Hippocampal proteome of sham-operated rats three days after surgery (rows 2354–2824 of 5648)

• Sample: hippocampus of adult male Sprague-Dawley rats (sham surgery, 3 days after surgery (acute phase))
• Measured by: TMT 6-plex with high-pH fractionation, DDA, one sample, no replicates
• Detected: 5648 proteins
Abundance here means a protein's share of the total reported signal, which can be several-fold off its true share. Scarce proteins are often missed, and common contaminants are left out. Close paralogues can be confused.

| Gene name | Protein name | Amount (ppm) |
| --- | --- | --- |
| Gde1 | Glycerophosphodiester phosphodiesterase 1 | 91 |
| Dek | Protein DEK | 91 |
| Psmb7 | Proteasome subunit beta type-7 | 91 |
| NRN1 | Neuritin | 91 |
| Chp1 | Calcineurin B homologous protein 1 | 91 |
| Map4k4 | non-specific serine/threonine protein kinase | 91 |
| Nhsl1 | NHS-like 1 | 91 |
| Fkbp15 | Peptidyl-prolyl cis-trans isomerase | 91 |
| Pum1 | Pumilio homolog 1 | 91 |
| Eipr1 | EARP and GARP complex-interacting protein 1 | 91 |
| Sdr39u1 | Short chain dehydrogenase/reductase family 39U, member 1 | 91 |
| Slc39a6 | Zinc transporter ZIP6 | 90 |
| Tcp11l1 | T-complex 11 like 1 | 90 |
| Cast | Calpastatin | 90 |
| Ubqln2 | Ubiquilin 2 | 90 |
| Scyl2 | SCY1-like protein 2 | 90 |
| Hdhd3 |  | 90 |
| Srp54 | Signal recognition particle subunit SRP54 | 90 |
| Sipa1l3 | Signal-induced proliferation-associated 1 like 3 | 90 |
| Efr3b |  | 90 |
| Cisd3 | CDGSH iron sulfur domain 3 | 90 |
| Atg16l1 | Autophagy-related protein 16-1 | 90 |
| Top1 | DNA topoisomerase 1 | 90 |
| Nit1 | Deaminated glutathione amidase | 90 |
| Rheb | GTP-binding protein Rheb | 90 |
| Katnal1 | Katanin p60 ATPase-containing subunit A-like 1 | 90 |
| Bcl2l13 | Bcl2-like 13 | 90 |
| Inf2 | Inverted formin-2 | 90 |
| Nap1l1 | Nucleosome assembly protein 1-like 1 | 90 |
| Mlec | Malectin | 90 |
| Isca1 | Iron-sulfur cluster assembly 1 homolog, mitochondrial | 90 |
| S100a4 | Protein S100-A4 | 90 |
| Vps11 | Vacuolar protein sorting-associated protein 11 homolog | 90 |
| Col4a2 | Collagen type IV alpha 2 chain | 89 |
| Cpsf6 | Cleavage and polyadenylation specificity factor subunit 6 | 89 |
| Tsg101 | Tumor susceptibility gene 101 protein | 89 |
| Fdxr | NADPH:adrenodoxin oxidoreductase, mitochondrial | 89 |
| ND2 | NADH-ubiquinone oxidoreductase chain 2 | 89 |
| Ptpre | Receptor-type tyrosine-protein phosphatase epsilon | 89 |
| Pithd1 |  | 89 |
| Eps8 | Epidermal growth factor receptor kinase substrate 8 | 89 |
| Prkar1b | cAMP-dependent protein kinase type I-beta regulatory subunit | 89 |
| Serinc1 | Serine incorporator 1 | 89 |
| Sumo2 | Small ubiquitin-related modifier 2 | 89 |
| Txnrd2 | Thioredoxin reductase 2, mitochondrial | 89 |
| Sema7a | Semaphorin-7A | 89 |
| Tmpo | Lamina-associated polypeptide 2, isoform beta | 88 |
| Carm1 | Histone-arginine methyltransferase CARM1 | 88 |
| Tmem38a | Trimeric intracellular cation channel type A | 88 |
| Ca3 | Carbonic anhydrase 3 | 88 |
| Tstd3 | Thiosulfate sulfurtransferase like domain containing 3 | 88 |
| Mical3 | F-actin monooxygenase | 88 |
| Tmt1a | Thiol methyltransferase 1A | 88 |
| Ralbp1 | RalA-binding protein 1 | 88 |
| Tom1 | Target of myb1 homolog (Chicken) | 88 |
| Csk | Tyrosine-protein kinase CSK | 88 |
| Grin2a | Glutamate receptor ionotropic, NMDA 2A | 88 |
| Ro60 | RNA-binding protein RO60 | 88 |
| Ppp1cb | Serine/threonine-protein phosphatase PP1-beta catalytic subunit | 88 |
| Elavl3 | ELAV-like protein | 87 |
| Ethe1 |  | 87 |
| Frrs1l | DOMON domain-containing protein FRRS1L | 87 |
| Rpl23a | Large ribosomal subunit protein uL23 | 87 |
| Q5U2Q3 | Ester hydrolase C11orf54 homolog | 87 |
| Psma2 | Proteasome subunit alpha type-2 | 87 |
| Osbpl8 | Oxysterol-binding protein | 87 |
| Osgep | tRNA N6-adenosine threonylcarbamoyltransferase | 87 |
| Hsd17b12 | Very-long-chain 3-oxoacyl-CoA reductase | 87 |
| Lyrm1 | LYR motif-containing protein 1 | 87 |
| Fgf12/Fgf14 | Fibroblast growth factor 12 | 87 |
| Timm13 | Mitochondrial import inner membrane translocase subunit Tim13 | 87 |
| Slc4a2 | Anion exchange protein 2 | 87 |
| Acsf3 | Acyl-CoA synthetase family member 3 | 87 |
| Palmd | Palmdelphin | 87 |
| Plpbp | Pyridoxal phosphate homeostasis protein | 87 |
| Inpp5j | Phosphatidylinositol 4,5-bisphosphate 5-phosphatase A | 87 |
| Srrt |  | 87 |
| Tprg1l | Tumor protein p63-regulated gene 1-like protein | 87 |
| Tiam1 |  | 87 |
| Fmnl1 | Formin-like 1 | 87 |
| Eci2 | Enoyl-CoA delta isomerase 2 | 87 |
| Serinc5 | Serine incorporator 5 | 87 |
| Nenf | Neudesin | 87 |
| Nudt12 | NAD-capped RNA hydrolase NUDT12 | 87 |
| Thnsl1 | Threonine synthase-like 1 (S. cerevisiae) | 87 |
| Ddx46 | Probable ATP-dependent RNA helicase DDX46 | 87 |
| Trim32 | E3 ubiquitin-protein ligase TRIM32 | 87 |
| Ppp1r12c | Protein phosphatase 1 regulatory subunit | 86 |
| Ric8a | Chaperone Ric-8A | 86 |
| Lzic | Protein LZIC | 86 |
| Dnal1 | Dynein axonemal light chain 1 | 86 |
| Ythdf3 | YTH domain-containing family protein | 86 |
| Golga2 | Golgin subfamily A member 2 | 86 |
| Arvcf | Splicing regulator ARVCF | 86 |
| Nsmf | NMDA receptor synaptonuclear signaling and neuronal migration factor | 86 |
| Tm9sf3 | Transmembrane 9 superfamily member | 86 |
| Nsun2 | tRNA (cytosine(34)-C(5))-methyltransferase | 86 |
| Vps25 | Vacuolar protein-sorting-associated protein 25 | 86 |
| Erlec1 | Endoplasmic reticulum lectin | 85 |
| Rab31 | Ras-related protein Rab-31 | 85 |
| Tmem11 | Transmembrane protein 11, mitochondrial | 85 |
| Abcf3 | ATP-binding cassette sub-family F member 3 | 85 |
| Eif1a | Eukaryotic translation initiation factor 1A | 85 |
| Sec61a1 | Protein transport protein Sec61 subunit alpha isoform 1 | 85 |
| Glrx3 | Glutaredoxin-3 | 85 |
| Tpt1 | Translationally-controlled tumor protein | 85 |
| Mtfr1l | Mitochondrial fission regulator 1-like | 85 |
| Gstz1 | Maleylacetoacetate isomerase | 85 |
| Fam3c | Protein FAM3C | 85 |
| Srp72 | Signal recognition particle subunit SRP72 | 85 |
| Asphd2 | Aspartate beta-hydroxylase domain-containing protein 2 | 85 |
| Esyt2 | Extended synaptotagmin-2 | 85 |
| Eif3g | Eukaryotic translation initiation factor 3 subunit G | 85 |
| Dynlrb1 | Dynein light chain roadblock-type 1 | 85 |
| Inpp5a | Inositol polyphosphate-5-phosphatase A | 85 |
| Arpp21 | cAMP regulated phosphoprotein 21 | 85 |
| Ik | Protein Red | 85 |
| Purg | Purine-rich element binding protein G | 85 |
| Slc6a7 | Sodium-dependent proline transporter | 85 |
| Neo1 | Neogenin | 84 |
| Ero1a | ERO1-like protein alpha | 84 |
| Tmod1 | Tropomodulin-1 | 84 |
| Lin7b | Protein lin-7 homolog B | 84 |
| Camkk2 | Calcium/calmodulin-dependent protein kinase kinase 2 | 84 |
| Mob4 | MOB-like protein phocein | 84 |
| Mtmr6 | Phosphatidylinositol-3,5-bisphosphate 3-phosphatase MTMR6 | 84 |
| Csad | Cysteine sulfinic acid decarboxylase | 84 |
| Cadps2 | Calcium dependent secretion activator 2 | 84 |
| Synpr | Synaptoporin | 84 |
| Actl6a | Actin-like protein 6A | 84 |
| Gfod1 |  | 84 |
| Ddhd1 | DDHD domain containing 1 | 84 |
| Elfn1 | Extracellular leucine-rich repeat and fibronectin type III domain containing 1 | 84 |
| Supt16h | FACT complex subunit | 84 |
| Rab4a | Ras-related protein Rab-4A | 84 |
| Mib1 | E3 ubiquitin-protein ligase MIB1 | 84 |
| Sash1 | SAM and SH3 domain containing 1 | 84 |
| Coasy | Bifunctional coenzyme A synthase | 84 |
| Pkp2 | Plakophilin-2 | 84 |
| Ncoa5 | Nuclear receptor coactivator 5 | 84 |
| Kcnd2 | A-type voltage-gated potassium channel KCND2 | 83 |
| Abhd3 | Phospholipase ABHD3 | 83 |
| Otulin | ubiquitinyl hydrolase 1 | 83 |
| Lgi3 | Leucine-rich repeat LGI family, member 3 | 83 |
| Pars2 | Probable proline--tRNA ligase, mitochondrial | 83 |
| Ndufaf1 | Complex I intermediate-associated protein 30, mitochondrial | 83 |
| Tsc2 | Tuberin | 83 |
| Spg7 | Mitochondrial inner membrane m-AAA protease component paraplegin | 83 |
| Atg2a | Autophagy related 2A | 83 |
| G2 | RIKEN cDNA D430041D05 gene like | 83 |
| Cacnb3 | Voltage-dependent L-type calcium channel subunit beta-3 | 83 |
| Dpp9 | dipeptidyl-peptidase IV | 83 |
| Coq5 | 2-methoxy-6-polyprenyl-1,4-benzoquinol methylase, mitochondrial | 83 |
| Crlf3 | Cytokine receptor-like factor 3 | 82 |
| Usp8 | Ubiquitin carboxyl-terminal hydrolase | 82 |
| Man2c1 | Alpha-mannosidase 2C1 | 82 |
| Adgrg1 | Adhesion G-protein coupled receptor G1 | 82 |
| Crocc | Ciliary rootlet coiled-coil, rootletin | 82 |
| Sec11a | Signal peptidase complex catalytic subunit SEC11A | 82 |
| Ppt1 | Palmitoyl-protein thioesterase 1 | 82 |
| Matn4 | Matrilin 4 | 82 |
| Rab6b | Ras-related protein Rab-6B | 82 |
| Sarnp | SAP domain-containing ribonucleoprotein | 82 |
| Pde4d | 3',5'-cyclic-AMP phosphodiesterase 4D | 81 |
| Evi5l | Ecotropic viral integration site 5-like | 81 |
| Gpsm1 | G-protein-signaling modulator 1 | 81 |
| Gprasp1 | G-protein coupled receptor-associated sorting protein 1 | 81 |
| Lama1 | Laminin subunit alpha-2 | 81 |
| Rpl35a | Large ribosomal subunit protein eL33 | 81 |
| Prmt1 | Protein arginine N-methyltransferase 1 | 81 |
| Retreg2 | Reticulophagy regulator 2 | 81 |
| Dnajc13 | DnaJ heat shock protein family (Hsp40) member C13 | 81 |
| Txndc17 | Thioredoxin domain-containing protein 17 | 81 |
| Psd2 | Pleckstrin and Sec7 domain containing 2 | 81 |
| Itgam | Integrin subunit alpha D | 81 |
| Ttc1 | Tetratricopeptide repeat protein 1 | 81 |
| Fn3k | protein-ribulosamine 3-kinase | 81 |
| Khdrbs3 | KH domain-containing, RNA-binding, signal transduction-associated protein 3 | 81 |
| Bcl2l2 | Bcl-2-like protein 2 | 81 |
| Rgs14 | Regulator of G-protein signaling 14 | 81 |
| Psmd14 |  | 80 |
| Ecsit | Evolutionarily conserved signaling intermediate in Toll pathway, mitochondrial | 80 |
| Dgkz | Diacylglycerol kinase zeta | 80 |
| Gsr | Glutathione reductase | 80 |
| Gabrb2 | Gamma-aminobutyric acid receptor subunit beta-2 | 80 |
| Fam177a1 |  | 80 |
| Fcho2 | F-BAR domain only protein 2 | 80 |
| Pelo | Protein pelota homolog | 80 |
| Ppcs | Phosphopantothenate--cysteine ligase | 80 |
| Osbpl2 | Oxysterol-binding protein | 80 |
| Sntb1 | Beta-1-syntrophin | 80 |
| Wbp2 | WW domain-binding protein 2 | 80 |
| Zranb2 | Zinc finger Ran-binding domain-containing protein 2 | 80 |
| Clcn6 | Chloride channel protein | 80 |
| Folr1 | Folate binding protein | 80 |
| Dhtkd1 | 2-oxoadipate dehydrogenase complex component E1 | 80 |
| Snx12 | Sorting nexin 12 | 80 |
| Tbc1d8b | TBC1 domain family member 8B | 80 |
| Scn3b | Sodium channel regulatory subunit beta-3 | 80 |
| Cbx3 | Chromobox 3 | 80 |
| Lactb | Serine beta-lactamase-like protein LACTB, mitochondrial | 80 |
| Actr10 | Actin-related protein 10 | 80 |
| Prickle2 |  | 80 |
| Cfdp1 | Craniofacial development protein 1 | 80 |
| Hspa2 | Heat shock-related 70 kDa protein 2 | 80 |
| Mgst3 | Microsomal glutathione S-transferase 3 | 79 |
| LOC100360604 | 60S ribosomal protein L21 | 79 |
| Rpn2 | Dolichyl-diphosphooligosaccharide--protein glycosyltransferase subunit 2 | 79 |
| Hexb | Beta-hexosaminidase subunit beta | 79 |
| RGD1302996 | Uncharacterized protein C6orf136 homolog | 79 |
| Nemf | Ribosome quality control complex subunit NEMF | 79 |
| Tbk1 | Serine/threonine-protein kinase TBK1 | 79 |
| Bltp1 | Bridge-like lipid transfer protein family member 1 | 79 |
| Klhl22 | Kelch-like protein 22 | 79 |
| Tiprl | TIP41-like protein | 79 |
| Cplx1 | Complexin-1 | 79 |
| Btbd17 | BTB domain containing 17 | 79 |
| Eif5b | Eukaryotic translation initiation factor 5B | 79 |
| Trpv2 | Transient receptor potential cation channel subfamily V member 2 | 79 |
| Btf3l4 | Transcription factor BTF3 | 79 |
| Sec24a | SEC24 homolog A, COPII coat complex component | 78 |
| Fam131b | Protein FAM131B | 78 |
| Psmb3 | Proteasome subunit beta type-3 | 78 |
| Adrm1 | Proteasomal ubiquitin receptor ADRM1 | 78 |
| Zwint | Outer kinetochore KNL1 complex subunit ZWINT | 78 |
| Ndufa11 | NADH dehydrogenase [ubiquinone] 1 alpha subcomplex subunit 11 | 78 |
| Arhgef12 | Rho guanine nucleotide exchange factor 12 | 78 |
| Col6a2 | Collagen type VI alpha 2 chain | 78 |
| Rpl30 | Large ribosomal subunit protein eL30 | 78 |
| Ptprn2 | Receptor-type tyrosine-protein phosphatase N2 | 78 |
| P2rx7 | P2X purinoceptor 7 | 78 |
| Grm2 | Metabotropic glutamate receptor 2 | 78 |
| Mrpl53 | Large ribosomal subunit protein mL53 | 78 |
| Bcap29 | B-cell receptor-associated protein | 78 |
| Armc6 | Armadillo repeat containing 6 | 78 |
| Prpf31 | U4/U6 small nuclear ribonucleoprotein Prp31 | 78 |
| Maip1 | m-AAA protease-interacting protein 1, mitochondrial | 78 |
| Ptpn9 | Tyrosine-protein phosphatase non-receptor type 9 | 78 |
| Habp4 | Intracellular hyaluronan-binding protein 4 | 77 |
| Ppp2r5c |  | 77 |
| Hspb1 | Heat shock protein beta-1 | 77 |
| Tenm3 | Teneurin-3 | 77 |
| Camlg | Guided entry of tail-anchored proteins factor CAMLG | 77 |
| Jpt1 | Jupiter microtubule associated homolog 1 | 77 |
| Ptcd3 | Small ribosomal subunit protein mS39 | 77 |
| Ahi1 | Jouberin | 77 |
| Gramd1b | GRAM domain containing 1B | 77 |
| Robo1 | Roundabout homolog 1 | 77 |
| Arl6ip1 | ADP-ribosylation factor like GTPase 6 interacting protein 1 | 77 |
| Eif3l | Eukaryotic translation initiation factor 3 subunit L | 77 |
| Syt7 | Synaptotagmin-7 | 77 |
| Abhd6 | Monoacylglycerol lipase ABHD6 | 77 |
| Vipas39 | Spermatogenesis-defective protein 39 homolog | 77 |
| Eif5 | Eukaryotic translation initiation factor 5 | 76 |
| Scg5 | Neuroendocrine protein 7B2 | 76 |
| S100a16 |  | 76 |
| Pcnp | PEST proteolytic signal-containing nuclear protein | 76 |
| Eif2b4 | Translation initiation factor eIF2B subunit delta | 76 |
| Snw1 | SNW domain-containing protein 1 | 76 |
| Ocrl | Inositol polyphosphate 5-phosphatase OCRL | 76 |
| Sf3a3 | Splicing factor 3a, subunit 3 | 76 |
| Nans | N-acetylneuraminate-9-phosphate synthase | 76 |
| Fam171a2 | Family with sequence similarity 171, member A2 | 76 |
| Cul4a | Cullin-4A | 76 |
| Mt-nd4 | NADH-ubiquinone oxidoreductase chain 4 | 76 |
| Pcyox1 | Prenylcysteine oxidase 1 | 76 |
| Lrrfip2 | Leucine-rich repeat flightless-interacting protein 2 | 76 |
| Evl | Ena/VASP-like protein | 76 |
| Gmppa | Mannose-1-phosphate guanylyltransferase regulatory subunit alpha | 76 |
| Dock3 | Dedicator of cyto-kinesis 3 | 76 |
| Mapre1 | Microtubule-associated protein RP/EB family member 1 | 75 |
| Gstk1 | Glutathione S-transferase kappa 1 | 75 |
| Cops7a | COP9 signalosome subunit 7A | 75 |
| Pip4k2c | Phosphatidylinositol 5-phosphate 4-kinase type-2 gamma | 75 |
| Npc1 | NPC intracellular cholesterol transporter 1 | 75 |
| Mrps31 | Small ribosomal subunit protein mS31 | 75 |
| Ksr1 | non-specific serine/threonine protein kinase | 75 |
| Smpd2 | Sphingomyelin phosphodiesterase 2 | 75 |
| Dnajb14 | DnaJ homolog subfamily B member 14 | 75 |
| Dnajb2 | LOC689593 protein | 75 |
| Pdap1 | 28 kDa heat- and acid-stable phosphoprotein | 75 |
| Brinp1 | BMP/retinoic acid-inducible neural-specific protein 1 | 75 |
| Pcdhgc5 | Protocadherin gamma-C5 | 75 |
| Tmed10 | Transmembrane emp24 domain-containing protein 10 | 75 |
| Metap2 | Methionine aminopeptidase 2 | 75 |
| Pitpnb | Phosphatidylinositol transfer protein beta isoform | 75 |
| Taok2 | Serine/threonine-protein kinase TAO2 | 75 |
| Rps27/Rps27l | Small ribosomal subunit protein eS27 | 75 |
| Synj2bp | Synaptojanin-2-binding protein | 75 |
| Nt5c3a | 5-nucleotidase | 75 |
| Nucb2 | Nucleobindin-2 | 75 |
| Atl3 | Atlastin-3 | 74 |
| Polr2b | DNA-directed RNA polymerase | 74 |
| Chd4 | Chromodomain-helicase-DNA-binding protein 4 | 74 |
| Gpaa1 | GPI-anchor transamidase component GPAA1 | 74 |
| Tuba1b | Tubulin alpha-1B chain | 74 |
| Cisd2 | CDGSH iron sulfur domain 2 | 74 |
| Rabac1 | Prenylated Rab acceptor protein 1 | 74 |
| Tmx2 | Thioredoxin-related transmembrane protein 2 | 74 |
| Cygb | Cytoglobin | 74 |
| Exog | Nuclease EXOG, mitochondrial | 74 |
| Slitrk1 | SLIT and NTRK-like family, member 1 | 74 |
| Bag3 | BAG family molecular chaperone regulator 3 | 74 |
| Bcar1 | Breast cancer anti-estrogen resistance protein 1 | 74 |
| Srsf6 | Serine/arginine-rich splicing factor 6 | 74 |
| Cd99l2 | CD99 antigen-like protein 2 | 74 |
| Gyg1 | Glycogenin-1 | 74 |
| Snx17 | Sorting nexin-17 | 74 |
| Cdc23 | Cell division cycle protein 23 homolog | 74 |
| Atp11a | Phospholipid-transporting ATPase | 74 |
| Bckdha | 2-oxoisovalerate dehydrogenase subunit alpha, mitochondrial | 74 |
| Bola2 | BolA-like protein 2 | 74 |
| Ndufa13 | NADH dehydrogenase [ubiquinone] 1 alpha subcomplex subunit 13 | 73 |
| Nat8f1/Nat8b/Nat8/… | N-acetyltransferase 8F1 | 73 |
| Rps23 | Small ribosomal subunit protein uS12 | 73 |
| Rtraf | RNA transcription, translation and transport factor protein | 73 |
| Dennd4b | DENN domain containing 4B | 73 |
| Akap9 | A-kinase anchoring protein 9 | 73 |
| Nudt21 | Cleavage and polyadenylation specificity factor subunit 5 | 73 |
| Prrc2a | Protein PRRC2A | 73 |
| Lsm14a | LSM14A mRNA processing body assembly factor | 73 |
| Dnajb4 | DnaJ heat shock protein family (Hsp40) member B4 | 73 |
| Slc38a1 | Sodium-coupled neutral amino acid symporter 1 | 73 |
| Eif3j | Eukaryotic translation initiation factor 3 subunit J | 73 |
| Acp6 | Acid phosphatase 6, lysophosphatidic | 73 |
| Hectd3 | E3 ubiquitin-protein ligase HECTD3 | 73 |
| Phka1 | Phosphorylase b kinase regulatory subunit alpha, skeletal muscle isoform | 73 |
| Gcsh | Glycine cleavage system H protein, mitochondrial | 73 |
| Glrx | Glutaredoxin-1 | 73 |
| Cdc37l1 | Hsp90 co-chaperone Cdc37-like 1 | 73 |
| Nudt2 | Bis(5'-nucleosyl)-tetraphosphatase [asymmetrical] | 73 |
| Sytl5 | Synaptotagmin-like protein 5 | 73 |
| Ptprf | Receptor-type tyrosine-protein phosphatase F | 72 |
| Prpf40a | Pre-mRNA-processing factor 40 homolog A | 72 |
| Trim9 | E3 ubiquitin-protein ligase TRIM9 | 72 |
| Ttbk1 | non-specific serine/threonine protein kinase | 72 |
| Erh | Enhancer of rudimentary homolog | 72 |
| Abca1 | ATP binding cassette subfamily A member 1 | 72 |
| Clpb | Mitochondrial disaggregase | 72 |
| Mybbp1a | Myb-binding protein 1A | 72 |
| Abraxas2 | Abraxas 2, BRISC complex subunit | 72 |
| Aspscr1 | Tether containing UBX domain for GLUT4 | 72 |
| Lzts3 | Leucine zipper putative tumor suppressor 3 | 72 |
| Ksr2 | Kinase suppressor of ras 2 | 72 |
| Qki | KH domain-containing RNA-binding protein QKI | 72 |
| Tp53rkb | non-specific serine/threonine protein kinase | 72 |
| Gga1 | Golgi associated, gamma adaptin ear containing, ARF binding protein 1 | 72 |
| Mrpl43 | Large ribosomal subunit protein mL43 | 72 |
| Eepd1 | Endonuclease/exonuclease/phosphatase family domain-containing protein 1 | 71 |
| Rab8b | Ras-related protein Rab-8B | 71 |
| Supv3l1 | ATP-dependent RNA helicase SUPV3L1, mitochondrial | 71 |
| Rabggtb | Geranylgeranyl transferase type-2 subunit beta | 71 |
| Comtd1 | Catechol-O-methyltransferase domain containing 1 | 71 |
| Lzts1 | Leucine zipper putative tumor suppressor 1 | 71 |
| Ccz1 | CCZ1 homolog, vacuolar protein trafficking and biogenesis associated | 71 |
| Kpna1/Kpna5 | Importin subunit alpha-5 | 71 |
| U2surp | U2 snRNP-associated SURP domain containing | 71 |
| Vps18 | Vacuolar protein sorting-associated protein 18 homolog | 71 |
| Gabrg2 | Gamma-aminobutyric acid receptor subunit gamma-2 | 71 |
| Vps13d | Vacuolar protein sorting 13 homolog D | 71 |
| Apex1 | DNA repair nuclease/redox regulator APEX1 | 71 |
| Hycc2 | Family with sequence similarity 126, member B | 71 |
| Cd99 | Cd99 protein | 71 |
| Tp53bp1 | TP53-binding protein 1 | 71 |
| Stim2 | Stromal interaction molecule 2 | 71 |
| Fez1 | Fasciculation and elongation protein zeta-1 | 71 |
| Islr2 | Immunoglobulin superfamily containing leucine-rich repeat protein 2 | 71 |
| Snx16 | Sorting nexin-16 | 71 |
| Sae1 | SUMO-activating enzyme subunit 1 | 71 |
| Prkra | Interferon-inducible double-stranded RNA-dependent protein kinase activator A | 71 |
| Ccdc51 | Mitochondrial potassium channel | 71 |
| Clstn2 | Calsyntenin-2 | 71 |
| Spon1 | Spondin-1 | 71 |
| Kiaa1549 | KIAA1549 homolog | 70 |
| A0A0G2K3P4 |  | 70 |
| Jup | Junction plakoglobin | 70 |
| Pecr | Peroxisomal trans-2-enoyl-CoA reductase | 70 |
| Trappc11 | Trafficking protein particle complex subunit 11 | 70 |
| Selenbp1 | Methanethiol oxidase | 70 |
| Pdlim5 | PDZ and LIM domain protein 5 | 70 |
| Ddx23 | RNA helicase | 70 |
| Pex14 | Peroxisomal membrane protein PEX14 | 70 |
| Wasf2 | Wiskott-Aldrich syndrome protein family member | 70 |
| Reep1 | Receptor expression-enhancing protein | 70 |
| Emd | Emerin | 70 |
| Lims1 | LIM and senescent cell antigen-like-containing domain protein | 70 |
| Cfap418 | Cilia- and flagella-associated protein 418 | 70 |
| Nudcd1 | NudC domain-containing protein 1 | 70 |
| Slc14a1 | Urea transporter 1 | 69 |
| Gsta6 | Glutathione S-transferase A6 | 69 |
| Fam169a | Family with sequence similarity 169, member A | 69 |
| Cit | Citron rho-interacting kinase | 69 |
| Hsd17b11 | Estradiol 17-beta-dehydrogenase 11 | 69 |
| Csnk1g1/Csnk1g2 | Casein kinase I isoform gamma-1 | 69 |
| Osbpl6 | Oxysterol-binding protein | 69 |
| Uap1l1 | UDP-N-acetylhexosamine pyrophosphorylase-like protein 1 | 69 |
| Ntrk3 | NT-3 growth factor receptor | 69 |
| Agpat1 | 1-acyl-sn-glycerol-3-phosphate acyltransferase | 69 |
| Gjc3 | Gap junction protein | 69 |
| Kndc1 | Kinase non-catalytic C-lobe domain-containing protein 1 | 69 |
| Lysmd1 | LysM and putative peptidoglycan-binding domain-containing protein 1 | 69 |
| Manf | Mesencephalic astrocyte-derived neurotrophic factor | 69 |
| Chmp7 | Charged multivesicular body protein 7 | 69 |
| Aspa | Aspartoacylase | 69 |
| Bles03 | UPF0696 protein C11orf68 homolog | 69 |
| Ap3b1 | AP-3 complex subunit beta | 69 |
| Dnajc8 | DnaJ homolog subfamily C member 8 | 69 |
| Sec24b | SEC24 homolog B, COPII coat complex component | 69 |
| Cfap36 | Cilia- and flagella-associated protein 36 | 69 |
| Sst | Somatostatin | 69 |
| Gng3 | Guanine nucleotide-binding protein subunit gamma | 69 |
| Pacs2 | Phosphofurin acidic cluster sorting protein 2 | 69 |
| Zc3h15 | Zinc finger CCCH domain-containing protein 15 | 69 |
| Rab23 | Ras-related protein Rab-23 | 69 |
| Ipo11 |  | 68 |
| Aamp | Angio-associated, migratory cell protein | 68 |
| Usp46 | Ubiquitin carboxyl-terminal hydrolase 46 | 68 |
| Psph | Phosphoserine phosphatase | 68 |
| Sirt5 | NAD-dependent protein deacylase sirtuin-5, mitochondrial | 68 |
| Mospd2 | Motile sperm domain containing 2 | 68 |
| Brsk2 | Serine/threonine-protein kinase BRSK2 | 68 |
| Maco1 | Macoilin | 68 |
| Pex19 | Peroxisomal biogenesis factor 19 | 68 |
| Ergic1 | Endoplasmic reticulum-Golgi intermediate compartment protein | 68 |
| Rps17 | Small ribosomal subunit protein eS17 | 68 |
| Slc25a25 | Mitochondrial adenyl nucleotide antiporter SLC25A25 | 68 |
| Taco1 | Translational activator of cytochrome c oxidase 1 | 68 |
| Washc4 | WASH complex subunit 4 | 68 |
| Nptx2 | Neuronal pentraxin-2 | 68 |
| Stat5b/Stat5a | Signal transducer and activator of transcription 5B | 68 |
| Tbc1d10b | TBC1 domain family, member 10b | 68 |
| Chkb | Choline/ethanolamine kinase | 68 |
| C10h17orf75 | Similar to human chromosome 17 open reading frame 75 | 67 |
| Rbm25 | RNA binding motif protein 25 | 67 |
| Ruvbl1 | RuvB-like 1 | 67 |
| Fryl | FRY like transcription coactivator | 67 |
| Naca | Naca protein | 67 |
| Pnn | Pinin | 67 |
| Lynx1 | Ly-6/neurotoxin-like protein 1 | 67 |
| Fbl | rRNA 2'-O-methyltransferase fibrillarin | 67 |
| Ddrgk1 | DDRGK domain-containing protein 1 | 67 |
| Mtss2 | MTSS I-BAR domain containing 2 | 67 |
| Mrps5 | Small ribosomal subunit protein uS5m | 67 |
| Cdh13 | Cadherin-13 | 67 |
| Decr1 | 2,4-dienoyl-CoA reductase [(3E)-enoyl-CoA-producing], mitochondrial | 67 |
| Prkci | Protein kinase C iota type | 67 |
| Lima1 | LIM domain and actin-binding protein 1 | 67 |
| Cyp7b1 | 25-hydroxycholesterol 7-alpha-hydroxylase | 67 |
| Trappc6b | Trafficking protein particle complex subunit 6B | 67 |
| Ache | Acetylcholinesterase | 67 |
| Nras | GTPase NRas | 67 |
| Sars2 | Serine--tRNA ligase, mitochondrial | 66 |
| Ago2 | Protein argonaute-2 | 66 |
| Rpl22 | Large ribosomal subunit protein eL22 | 66 |
| Ptges2 | Prostaglandin E synthase 2 | 66 |
| Scyl1 | N-terminal kinase-like protein | 66 |
| Srr | Serine racemase | 66 |
| Psmb8 | Proteasome subunit beta type-8 | 66 |
| Pycr2 | Pyrroline-5-carboxylate reductase 2 | 66 |
| Gng13 | G protein subunit gamma 13 | 66 |
| Brox | BRO1 domain-containing protein BROX | 66 |
| Tomm40 | Mitochondrial import receptor subunit TOM40 homolog | 66 |
| Prtfdc1 |  | 66 |
| Mlf1 | Myeloid leukemia factor 1 | 66 |
| Clic1 | Chloride intracellular channel protein 1 | 66 |
| Scaper | S-phase cyclin A-associated protein in the ER | 66 |
| Ufd1 | Ubiquitin recognition factor in ER-associated degradation protein 1 | 66 |
| Ptpn6 | Tyrosine-protein phosphatase non-receptor type 6 | 65 |
| RT1.A1(0) | Mature alpha chain of major histocompatibility complex class I antigen | 65 |
| Sv2c | Synaptic vesicle glycoprotein 2C | 65 |
| B3gat3 | Galactosylgalactosylxylosylprotein 3-beta-glucuronosyltransferase | 65 |